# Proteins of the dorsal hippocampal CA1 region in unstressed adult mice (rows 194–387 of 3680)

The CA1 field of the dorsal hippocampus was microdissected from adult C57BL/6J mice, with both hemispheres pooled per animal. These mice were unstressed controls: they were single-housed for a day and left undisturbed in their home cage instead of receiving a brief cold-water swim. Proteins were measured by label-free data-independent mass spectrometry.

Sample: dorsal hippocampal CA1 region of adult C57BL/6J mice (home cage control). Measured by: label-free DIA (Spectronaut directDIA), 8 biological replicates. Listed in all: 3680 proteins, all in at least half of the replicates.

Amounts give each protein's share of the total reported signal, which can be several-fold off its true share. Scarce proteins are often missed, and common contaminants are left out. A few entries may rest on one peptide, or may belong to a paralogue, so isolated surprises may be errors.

| rank | gene name | name | share (%) | found in |
| --- | --- | --- | --- | --- |
| 194 | Bin1 | Myc box-dependent-interacting protein 1 | 0.096 | 8/8 |
| 195 | Add1 | Alpha-adducin | 0.096 | 8/8 |
| 196 | Tnr | Tenascin-R | 0.096 | 8/8 |
| 197 | Sod2 | Superoxide dismutase [Mn], mitochondrial | 0.096 | 8/8 |
| 198 | Cadm2 | Cell adhesion molecule 2 | 0.096 | 8/8 |
| 199 | Hint1 | Adenosine 5'-monophosphoramidase HINT1 | 0.095 | 8/8 |
| 200 | Ptprz1 | Receptor-type tyrosine-protein phosphatase zeta | 0.095 | 8/8 |
| 201 | Phb1 | Prohibitin 1 | 0.095 | 8/8 |
| 202 | Prdx3 | Thioredoxin-dependent peroxide reductase, mitochondrial | 0.094 | 8/8 |
| 203 | Vamp2 | Vesicle-associated membrane protein 2 | 0.094 | 8/8 |
| 204 | Vdac3 | Non-selective voltage-gated ion channel VDAC3 | 0.093 | 8/8 |
| 205 | Calr | Calreticulin | 0.092 | 8/8 |
| 206 | Sdhb | Succinate dehydrogenase [ubiquinone] iron-sulfur subunit, mitochondrial | 0.092 | 8/8 |
| 207 | Map1b | Microtubule-associated protein 1B | 0.089 | 8/8 |
| 208 | Ppp2r1a | Serine/threonine-protein phosphatase 2A 65 kDa regulatory subunit A alpha isoform | 0.089 | 8/8 |
| 209 | Slc12a5 | Solute carrier family 12 member 5 | 0.088 | 8/8 |
| 210 | Rac1 | Ras-related C3 botulinum toxin substrate 1 | 0.088 | 8/8 |
| 211 | Pfn2 | Profilin-2 | 0.087 | 8/8 |
| 212 | Syt5 | Synaptotagmin-5 | 0.086 | 8/8 |
| 213 | Ttc7b | Tetratricopeptide repeat protein 7B | 0.086 | 8/8 |
| 214 | Cox5a | Cytochrome c oxidase subunit 5A, mitochondrial | 0.085 | 8/8 |
| 215 | Pdia3 | Protein disulfide-isomerase A3 | 0.084 | 8/8 |
| 216 | Coro1a | Coronin-1A | 0.084 | 8/8 |
| 217 | Uqcrq | Cytochrome b-c1 complex subunit 8 | 0.084 | 8/8 |
| 218 | Tufm | Elongation factor Tu, mitochondrial | 0.084 | 8/8 |
| 219 | Idh3g | Isocitrate dehydrogenase [NAD] subunit gamma 1, mitochondrial | 0.084 | 8/8 |
| 220 | Plec | Plectin | 0.083 | 8/8 |
| 221 | Gpd2 | Glycerol-3-phosphate dehydrogenase, mitochondrial | 0.083 | 8/8 |
| 222 | Phf24 | PHD finger protein 24 | 0.083 | 8/8 |
| 223 | Rtn4 | Reticulon-4 | 0.083 | 8/8 |
| 224 | Impa1 | Inositol monophosphatase 1 | 0.083 | 8/8 |
| 225 | Arpc2 | Actin-related protein 2/3 complex subunit 2 | 0.082 | 8/8 |
| 226 | Arpc4 | Actin-related protein 2/3 complex subunit 4 | 0.081 | 8/8 |
| 227 | Phgdh | D-3-phosphoglycerate dehydrogenase | 0.081 | 8/8 |
| 228 | Icam5 | Intercellular adhesion molecule 5 | 0.08 | 8/8 |
| 229 | Pygb | Glycogen phosphorylase, brain form | 0.08 | 8/8 |
| 230 | Napb | Beta-soluble NSF attachment protein | 0.08 | 8/8 |
| 231 | Ptprs | Receptor-type tyrosine-protein phosphatase S | 0.079 | 8/8 |
| 232 | Dynll2 | Dynein light chain 2, cytoplasmic | 0.079 | 8/8 |
| 233 | Ndufa10 | NADH dehydrogenase [ubiquinone] 1 alpha subcomplex subunit 10, mitochondrial | 0.078 | 8/8 |
| 234 | Rtn1 | Reticulon-1 | 0.078 | 8/8 |
| 235 | Map6 | Microtubule-associated protein 6 | 0.078 | 8/8 |
| 236 | Cox7a2 | Cytochrome c oxidase subunit 7A2, mitochondrial | 0.078 | 8/8 |
| 237 | Igsf8 | Immunoglobulin superfamily member 8 | 0.078 | 8/8 |
| 238 | Fh | Fumarate hydratase, mitochondrial | 0.078 | 8/8 |
| 239 | Uqcrb | Cytochrome b-c1 complex subunit 7 | 0.077 | 8/8 |
| 240 | Ogdh | 2-oxoglutarate dehydrogenase complex component E1 | 0.077 | 8/8 |
| 241 | Sh3gl3 | Endophilin-A3 | 0.077 | 8/8 |
| 242 | Sfxn3 | Sideroflexin-3 | 0.077 | 8/8 |
| 243 | Scamp5 | Secretory carrier-associated membrane protein 5 | 0.076 | 8/8 |
| 244 | Cotl1 | Coactosin-like protein | 0.076 | 8/8 |
| 245 | Synj1 | Synaptojanin-1 | 0.076 | 8/8 |
| 246 | Prkcb | Protein kinase C beta type | 0.076 | 8/8 |
| 247 | Gria1 | Glutamate receptor 1 | 0.073 | 8/8 |
| 248 | Mtatp8 | ATP synthase F(0) complex subunit 8 | 0.073 | 8/8 |
| 249 | Apoe | Apolipoprotein E | 0.072 | 8/8 |
| 250 | Epb41l3 | Band 4.1-like protein 3 | 0.072 | 8/8 |
| 251 | Septin3 | Neuronal-specific septin-3 | 0.072 | 8/8 |
| 252 | Nfasc | Neurofascin | 0.072 | 8/8 |
| 253 | Ndufs3 | NADH dehydrogenase [ubiquinone] iron-sulfur protein 3, mitochondrial | 0.072 | 8/8 |
| 254 | Gpm6b | Neuronal membrane glycoprotein M6-b | 0.072 | 8/8 |
| 255 | Tubb2b | Tubulin beta-2B chain | 0.072 | 5/8 |
| 256 | Cct3 | T-complex protein 1 subunit gamma | 0.072 | 8/8 |
| 257 | Ntm | Neurotrimin | 0.072 | 8/8 |
| 258 | Actr2 | Actin-related protein 2 | 0.071 | 8/8 |
| 259 | Oxct1 | Succinyl-CoA:3-ketoacid coenzyme A transferase 1, mitochondrial | 0.071 | 8/8 |
| 260 | Arpc5l | Actin-related protein 2/3 complex subunit 5-like protein | 0.071 | 8/8 |
| 261 | Ptges3 | Prostaglandin E synthase 3 | 0.07 | 8/8 |
| 262 | Dpysl3 | Dihydropyrimidinase-related protein 3 | 0.07 | 8/8 |
| 263 | Park7 | Parkinson disease protein 7 homolog | 0.07 | 8/8 |
| 264 | Pdxp | Chronophin | 0.069 | 8/8 |
| 265 | Napa | Alpha-soluble NSF attachment protein | 0.069 | 8/8 |
| 266 | Qdpr | Dihydropteridine reductase | 0.068 | 8/8 |
| 267 | Hspa4l | Heat shock 70 kDa protein 4L | 0.068 | 8/8 |
| 268 | Pura | Transcriptional activator protein Pur-alpha | 0.068 | 8/8 |
| 269 | Dync1h1 | Cytoplasmic dynein 1 heavy chain 1 | 0.067 | 8/8 |
| 270 | Ncan | Neurocan core protein | 0.067 | 8/8 |
| 271 | Ran | GTP-binding nuclear protein Ran | 0.067 | 8/8 |
| 272 | Ak3 | GTP:AMP phosphotransferase AK3, mitochondrial | 0.067 | 8/8 |
| 273 | Rtn3 | Reticulon-3 | 0.066 | 8/8 |
| 274 | Auh | Methylglutaconyl-CoA hydratase, mitochondrial | 0.066 | 8/8 |
| 275 | Cyfip2 | Cytoplasmic FMR1-interacting protein 2 | 0.066 | 8/8 |
| 276 | Glo1 | Lactoylglutathione lyase | 0.066 | 8/8 |
| 277 | Pcbp1 | Poly(rC)-binding protein 1 | 0.065 | 8/8 |
| 278 | Stip1 | Stress-induced-phosphoprotein 1 | 0.064 | 8/8 |
| 279 | Cbr1 | Carbonyl reductase [NADPH] 1 | 0.064 | 8/8 |
| 280 | Acot13 | Acyl-coenzyme A thioesterase 13 | 0.064 | 8/8 |
| 281 | Bdh1 | D-beta-hydroxybutyrate dehydrogenase, mitochondrial | 0.064 | 8/8 |
| 282 | Mapre3 | Microtubule-associated protein RP/EB family member 3 | 0.064 | 8/8 |
| 283 | Camkv | CaM kinase-like vesicle-associated protein | 0.064 | 8/8 |
| 284 | Hspa12a | Heat shock 70 kDa protein 12A | 0.064 | 8/8 |
| 285 | Psap | Prosaposin | 0.063 | 8/8 |
| 286 | Ndufv1 | NADH dehydrogenase [ubiquinone] flavoprotein 1, mitochondrial | 0.063 | 8/8 |
| 287 | Clta | Clathrin light chain A | 0.063 | 8/8 |
| 288 | Ndrg2 | Protein NDRG2 | 0.063 | 8/8 |
| 289 | Suclg1 | Succinate--CoA ligase [ADP/GDP-forming] subunit alpha, mitochondrial | 0.062 | 8/8 |
| 290 | Rab7a | Ras-related protein Rab-7a | 0.062 | 8/8 |
| 291 | Tagln3 | Transgelin-3 | 0.061 | 8/8 |
| 292 | Ndufb4 | NADH dehydrogenase [ubiquinone] 1 beta subcomplex subunit 4 | 0.061 | 8/8 |
| 293 | Hspa4 | Heat shock 70 kDa protein 4 | 0.061 | 8/8 |
| 294 | Uqcrfs1 | Cytochrome b-c1 complex subunit Rieske, mitochondrial | 0.061 | 8/8 |
| 295 | Npepps | Puromycin-sensitive aminopeptidase | 0.061 | 8/8 |
| 296 | Esd | S-formylglutathione hydrolase | 0.06 | 8/8 |
| 297 | Ap2s1 | AP-2 complex subunit sigma | 0.06 | 8/8 |
| 298 | Gstm5 | Glutathione S-transferase Mu 5 | 0.06 | 8/8 |
| 299 | Rpl18 | Large ribosomal subunit protein eL18 | 0.059 | 8/8 |
| 300 | Atp2b2 | Plasma membrane calcium-transporting ATPase 2 | 0.059 | 8/8 |
| 301 | Cct8 | T-complex protein 1 subunit theta | 0.059 | 8/8 |
| 302 | Dstn | Destrin | 0.059 | 8/8 |
| 303 | Atp2a2 | Sarcoplasmic/endoplasmic reticulum calcium ATPase 2 | 0.059 | 8/8 |
| 304 | Myo5a | Unconventional myosin-Va | 0.059 | 8/8 |
| 305 | Cmpk1 | UMP-CMP kinase | 0.058 | 8/8 |
| 306 | Pc | Pyruvate carboxylase, mitochondrial | 0.058 | 8/8 |
| 307 | Ndufa13 | NADH dehydrogenase [ubiquinone] 1 alpha subcomplex subunit 13 | 0.058 | 8/8 |
| 308 | Palm | Paralemmin-1 | 0.058 | 8/8 |
| 309 | Mapk1 | Mitogen-activated protein kinase 1 | 0.058 | 8/8 |
| 310 | Tpm3 | Tropomyosin alpha-3 chain | 0.058 | 8/8 |
| 311 | Rhob | Rho-related GTP-binding protein RhoB | 0.057 | 8/8 |
| 312 | Mrpl46 | Large ribosomal subunit protein mL46 | 0.057 | 8/8 |
| 313 | Immt | MICOS complex subunit Mic60 | 0.057 | 8/8 |
| 314 | Necap1 | Adaptin ear-binding coat-associated protein 1 | 0.057 | 8/8 |
| 315 | Hspa2 | Heat shock-related 70 kDa protein 2 | 0.057 | 8/8 |
| 316 | Slc25a22 | Mitochondrial glutamate carrier 1 | 0.057 | 8/8 |
| 317 | Ap2a2 | AP-2 complex subunit alpha-2 | 0.056 | 8/8 |
| 318 | Hapln1 | Hyaluronan and proteoglycan link protein 1 | 0.056 | 8/8 |
| 319 | Slc8a2 | Sodium/calcium exchanger 2 | 0.056 | 8/8 |
| 320 | Sirpa | Tyrosine-protein phosphatase non-receptor type substrate 1 | 0.056 | 8/8 |
| 321 | Cltb | Clathrin light chain B | 0.056 | 8/8 |
| 322 | Hnrnpu | Heterogeneous nuclear ribonucleoprotein U | 0.056 | 8/8 |
| 323 | Vamp1 | Vesicle-associated membrane protein 1 | 0.056 | 8/8 |
| 324 | Rpsa | Small ribosomal subunit protein uS2 | 0.055 | 8/8 |
| 325 | Psat1 | Phosphoserine aminotransferase | 0.055 | 8/8 |
| 326 | Ndufb11 | NADH dehydrogenase [ubiquinone] 1 beta subcomplex subunit 11, mitochondrial | 0.055 | 8/8 |
| 327 | Atp1b2 | Sodium/potassium-transporting ATPase subunit beta-2 | 0.055 | 8/8 |
| 328 | Aldh2 | Aldehyde dehydrogenase, mitochondrial | 0.055 | 8/8 |
| 329 | Eef2 | Elongation factor 2 | 0.055 | 8/8 |
| 330 | Cisd1 | CDGSH iron-sulfur domain-containing protein 1 | 0.055 | 8/8 |
| 331 | Pi4ka | Phosphatidylinositol 4-kinase alpha | 0.055 | 8/8 |
| 332 | Cplx2 | Complexin-2 | 0.054 | 8/8 |
| 333 | Slc25a11 | Mitochondrial 2-oxoglutarate/malate carrier protein | 0.054 | 8/8 |
| 334 | Gria2 | Glutamate receptor 2 | 0.054 | 8/8 |
| 335 | Homer1 | Homer protein homolog 1 | 0.054 | 8/8 |
| 336 | Cap1 | Adenylyl cyclase-associated protein 1 | 0.053 | 8/8 |
| 337 | Ndufs2 | NADH dehydrogenase [ubiquinone] iron-sulfur protein 2, mitochondrial | 0.053 | 8/8 |
| 338 | Phb2 | Prohibitin-2 | 0.053 | 8/8 |
| 339 | Hsph1 | Heat shock protein 105 kDa | 0.052 | 8/8 |
| 340 | Hsp90b1 | Endoplasmin | 0.052 | 8/8 |
| 341 | Add2 | Beta-adducin | 0.052 | 8/8 |
| 342 | Skp1 | S-phase kinase-associated protein 1 | 0.052 | 8/8 |
| 343 | Atp6v1d | V-type proton ATPase subunit D | 0.052 | 8/8 |
| 344 | Map4 | Microtubule-associated protein 4 | 0.051 | 8/8 |
| 345 | Ndufb10 | NADH dehydrogenase [ubiquinone] 1 beta subcomplex subunit 10 | 0.051 | 8/8 |
| 346 | Git1 | ARF GTPase-activating protein GIT1 | 0.051 | 8/8 |
| 347 | Wasf1 | Actin-binding protein WASF1 | 0.051 | 8/8 |
| 348 | Gatd3 | Glutamine amidotransferase-like class 1 domain-containing protein 3, mitochondrial | 0.051 | 8/8 |
| 349 | Cadps | Calcium-dependent secretion activator 1 | 0.051 | 8/8 |
| 350 | Gda | Guanine deaminase | 0.051 | 8/8 |
| 351 | Ppp1r7 | Protein phosphatase 1 regulatory subunit 7 | 0.05 | 8/8 |
| 352 | Fkbp1a | Peptidyl-prolyl cis-trans isomerase FKBP1A | 0.05 | 8/8 |
| 353 | Naxe | NAD(P)H-hydrate epimerase | 0.05 | 8/8 |
| 354 | Cttn | Src substrate cortactin | 0.049 | 8/8 |
| 355 | Dnajc6 | Auxilin | 0.049 | 8/8 |
| 356 | Psma4 | Proteasome subunit alpha type-4 | 0.049 | 8/8 |
| 357 | Snap91 | Clathrin coat assembly protein AP180 | 0.049 | 8/8 |
| 358 | Ptpa | Serine/threonine-protein phosphatase 2A activator | 0.049 | 8/8 |
| 359 | Gnai1 | Guanine nucleotide-binding protein G(i) subunit alpha-1 | 0.049 | 8/8 |
| 360 | Slc2a3 | Solute carrier family 2, facilitated glucose transporter member 3 | 0.048 | 8/8 |
| 361 | Dpysl4 | Dihydropyrimidinase-related protein 4 | 0.048 | 8/8 |
| 362 | Map2k1 | Dual specificity mitogen-activated protein kinase kinase 1 | 0.048 | 8/8 |
| 363 | Ly6h | Lymphocyte antigen 6H | 0.048 | 8/8 |
| 364 | Hspa5 | Endoplasmic reticulum chaperone BiP | 0.048 | 8/8 |
| 365 | Hnrnpd | Heterogeneous nuclear ribonucleoprotein D0 | 0.048 | 8/8 |
| 366 | Sfxn5 | Sideroflexin-5 | 0.048 | 8/8 |
| 367 | Cct2 | T-complex protein 1 subunit beta | 0.047 | 8/8 |
| 368 | Rps25 | Small ribosomal subunit protein eS25 | 0.047 | 8/8 |
| 369 | Fn3k | Fructosamine-3-kinase | 0.047 | 8/8 |
| 370 | Myl12b | Myosin regulatory light chain 12B | 0.047 | 8/8 |
| 371 | Gsk3b | Glycogen synthase kinase-3 beta | 0.047 | 8/8 |
| 372 | Aak1 | AP2-associated protein kinase 1 | 0.047 | 8/8 |
| 373 | Usp5 | Ubiquitin carboxyl-terminal hydrolase 5 | 0.047 | 8/8 |
| 374 | Etfb | Electron transfer flavoprotein subunit beta | 0.047 | 8/8 |
| 375 | Pgp | Glycerol-3-phosphate phosphatase | 0.046 | 8/8 |
| 376 | Syngap1 | Ras/Rap GTPase-activating protein SynGAP | 0.046 | 8/8 |
| 377 | Lxn | Latexin | 0.046 | 8/8 |
| 378 | Eef1g | Elongation factor 1-gamma | 0.045 | 8/8 |
| 379 | Ap3d1 | AP-3 complex subunit delta-1 | 0.045 | 8/8 |
| 380 | Otub1 | Ubiquitin thioesterase OTUB1 | 0.045 | 8/8 |
| 381 | Slc17a7 | Vesicular glutamate transporter 1 | 0.045 | 8/8 |
| 382 | Cfl2 | Cofilin-2 | 0.044 | 8/8 |
| 383 | Anks1b | Ankyrin repeat and sterile alpha motif domain-containing protein 1B | 0.044 | 8/8 |
| 384 | Rack1 | Small ribosomal subunit protein RACK1 | 0.044 | 8/8 |
| 385 | Canx | Calnexin | 0.044 | 8/8 |
| 386 | Ndufv2 | NADH dehydrogenase [ubiquinone] flavoprotein 2, mitochondrial | 0.044 | 8/8 |
| 387 | Eef1a2 | Elongation factor 1-alpha 2 | 0.044 | 8/8 |